Mus musculus Myomesin-3 (Myom3) [A2ABU4]

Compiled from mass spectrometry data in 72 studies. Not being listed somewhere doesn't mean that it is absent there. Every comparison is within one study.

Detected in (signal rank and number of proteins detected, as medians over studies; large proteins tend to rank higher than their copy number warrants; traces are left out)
  flexor digitorum brevis muscle | no. 21 of 1700 (1 study)
  diaphragm | no. 47 of 6100 (1 study)
  skeletal muscle fibers | no. 48 of 1500 (3 studies, 40 to 59)
  muscle-tendon junction | no. 120 of 3400 (1 study)
  tendon | no. 200 of 3600 (1 study)
  soleus muscle | no. 180 of 2700 (9 studies, middle half 100 to 210)
  extensor digitorum longus muscle | no. 310 of 3400 (2 studies, 77 to 550)
  muscle | no. 400 of 3500 (3 studies, 220 to 560)
  triceps brachii muscle | no. 380 of 2000 (1 study)
  skeletal muscle | no. 670 of 3300 (15 studies, middle half 270 to 1100)
  gastrocnemius muscle | no. 720 of 3400 (5 studies, 510 to 940)
  quadriceps muscle | no. 790 of 3100 (3 studies, 180 to 1100)
  back skin | no. 950 of 3600 (1 study)
  tibialis anterior muscle | no. 830 of 1900 (4 studies, 260 to 1100)
  forepaw | no. 1200 of 3500 (1 study)
  ear dermis | no. 1100 of 2000 (1 study)
  cortical GFP-negative cells | no. 1700 of 4700 (1 study)
  C2C12 myotubes | no. 1700 of 4700 (2 studies, 1600 to 1800)
  colon | no. 2900 of 7400 (2 studies, 1300 to 4600)
  muscle stem cells | no. 3100 of 5800 (2 studies, 2900 to 3300)
  heart | no. 3100 of 5900 (1 study)
  forearm bone | no. 3400 of 6400 (1 study)
  lung | no. 3800 of 8200 (4 studies, 2600 to 5900)
  cerebellum | no. 3100 of 5500 (1 study)
  brown adipose tissue | no. 3000 of 4700 (3 studies, 1900 to 4100)
  spleen | no. 3900 of 7900 (2 studies, 3300 to 4500)
  skin | no. 3200 of 5100 (2 studies, 1200 to 5300)
  bone marrow-derived macrophages | no. 3300 of 5100 (1 study)
  heart left ventricle | no. 3600 of 5100 (1 study)
  BV-2 cells | no. 5400 of 8100 (1 study)

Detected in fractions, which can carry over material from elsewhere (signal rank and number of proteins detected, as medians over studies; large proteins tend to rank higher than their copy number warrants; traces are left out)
  skeletal muscle, insoluble fraction | no. 110 of 1800 (1 study)
  skeletal muscle, myofibrillar fraction | no. 180 of 1100 (1 study)
  triceps brachii muscle, myofibrillar fraction | no. 120 of 460 (1 study)
  gastrocnemius muscle, soluble fraction | no. 1100 of 4300 (1 study)

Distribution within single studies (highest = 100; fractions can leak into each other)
  paw skin 100, sciatic nerve 20

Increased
  voluntary wheel running vs sedentary, female mice at ZT4 — biceps femoris muscle of young mice — 2.4× (n=3)
  Rbm20-R636Q homozygous (DCM) vs wild type, both given PBS — hearts of mice — 2.5× (n=4)
  ERK inhibitor (24 h) vs DMSO — primary myoblasts isolated from mouse gastrocnemius muscle and expanded in culture — 59× (n=3)
  voluntary wheel running vs sedentary, female mice at ZT16 — quadriceps muscle of young mice — 2.6× (n=3)
  4 weeks vs 1 week of age — spleen of C57BL/6J mice — 1.9× (n=10)

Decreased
  T-cadherin siRNA vs control siRNA — C2C12 mouse myotubes — 1.9× (n=4)
  sorafenib vs DMSO — C2C12 mouse myotubes — 15× (n=3)
  geriatric vs young, both with control GFP adenovirus — muscle stem cells from geriatric mice, cultured for 72 h vs muscle stem cells from young mice, cultured for 72 h — quantified only in young GFP (n=3)

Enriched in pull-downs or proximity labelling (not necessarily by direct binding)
  titin-BioID knock-in vs wild type — streptavidin pull-downs from quadriceps muscle of adult mice — 6.9× (n=3)

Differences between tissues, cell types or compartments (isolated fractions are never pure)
  type IIb vs type I fibers — myosin-heavy-chain-immunolabeled, laser-microdissected skeletal muscle fibers from soleus and tibialis anterior of wild-type mice — 5.7× lower (n=15)
  type IIx vs type I fibers — myosin-heavy-chain-immunolabeled, laser-microdissected skeletal muscle fibers from soleus and tibialis anterior of wild-type mice — 3× lower (n=13)
  type IIx vs type IIb fibers — myosin-heavy-chain-immunolabeled, laser-microdissected skeletal muscle fibers from soleus and tibialis anterior of wild-type mice — 2× higher (n=13)

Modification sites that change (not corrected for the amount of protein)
  S39 phosphorylation (A2ABU4): compound 258 (2 h) vs vehicle (2 h) — muscle bundles of mice — 5.8× higher (n=5)
  S39 phosphorylation (A2ABU4): compound 258 (30 min) vs vehicle (30 min) — muscle bundles of mice — 6.1× higher (n=5)